**Sinapine**

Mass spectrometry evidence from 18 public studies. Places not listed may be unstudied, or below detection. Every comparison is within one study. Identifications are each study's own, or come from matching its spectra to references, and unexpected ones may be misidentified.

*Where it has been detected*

- leaf (Brassica oleracea) — 2 studies
- feces (Homo sapiens) — 2 studies
- whole plant (Arabidopsis thaliana) — 1 study
- sausage (Bos taurus with Sus scrofa) — 1 study
- cauliflower (Brassica oleracea) — 1 study
- soy-based feed (Glycine max) — 1 study
- stool (Homo sapiens with Rattus norvegicus) — 1 study
- duodenum content (Mus musculus) — 1 study
- spicy raw tuna (Thunnus) — 1 study
- bread (Triticum aestivum) — 1 study
- flour (Triticum aestivum) — 1 study
- flour (Triticum durum) — 1 study
- corn-based feed (Zea mays) — 1 study
- mattress dust (microbial community) — 1 study
- pickled cucumber (food fermentation metagenome) — 1 study
- sauerkraut (food fermentation metagenome) — 1 study
- pickled vegetables (food fermentation metagenome) — 1 study
- pickled zucchini (food fermentation metagenome) — 1 study
- ramen seasoning (food metagenome) — 1 study
- crostini bread (food metagenome) — 1 study
- salad dressing (food metagenome) — 1 study
- prepared food (food metagenome) — 1 study
- food (various food source organisms) — 1 study

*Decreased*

- leaves of soil-grown Arabidopsis thaliana Col-0 plants, 4 weeks old | nit1 knockout vs wild type | 11x (n=6)